## Mus musculus Meig1 Meiosis-expressed gene 1 protein

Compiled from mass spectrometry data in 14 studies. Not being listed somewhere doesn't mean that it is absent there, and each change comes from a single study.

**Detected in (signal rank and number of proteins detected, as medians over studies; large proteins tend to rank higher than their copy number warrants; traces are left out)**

- round spermatids — no. 330 of 6100 (2 studies, 300 to 370)
- testis — no. 780 of 5500 (8 studies, middle half 700 to 970)
- alveolar type 2 cells — no. 2600 of 3700 (1 study)
- forebrain — no. 4100 of 7600 (1 study)
- spermatocytes — no. 4500 of 7000 (1 study)
- cortical astrocytes — no. 4500 of 6500 (1 study)

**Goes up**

- zygotene vs leptotene spermatocytes — sorted male germ cells from mouse testis — 3.7-fold (n=3)
- early pachytene vs zygotene spermatocytes — sorted male germ cells from mouse testis — 6.5-fold (n=3)

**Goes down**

- NHWD870 (4 mg/kg, 3 weeks) vs untreated — testis of six-week-old male C57 mice — 1.5-fold (n=3)